**Cavia porcellus ARVCF (Uncharacterized protein) [H0VRE9]**

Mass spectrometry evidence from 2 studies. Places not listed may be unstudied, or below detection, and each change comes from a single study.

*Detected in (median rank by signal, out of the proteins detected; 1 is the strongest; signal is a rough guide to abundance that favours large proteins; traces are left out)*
• choroid | no. 2000 of 6700 (1 study)
• retina | no. 2400 of 6600 (1 study)
• sclera | no. 3300 of 6100 (1 study)

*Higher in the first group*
• left ventricle free wall of guinea pig hearts | aortic constriction plus isoproterenol heart failure vs sham control | 1.5× (n=4)

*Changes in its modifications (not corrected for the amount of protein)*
• S335 phosphorylation (XP_023416491.1): left ventricle free wall of guinea pig hearts | aortic constriction plus isoproterenol heart failure vs sham control | 1.8× higher (n=4)
• T642 phosphorylation (XP_023416491.1): left ventricle free wall of guinea pig hearts | aortic constriction plus isoproterenol heart failure vs sham control | 1.7× higher (n=4)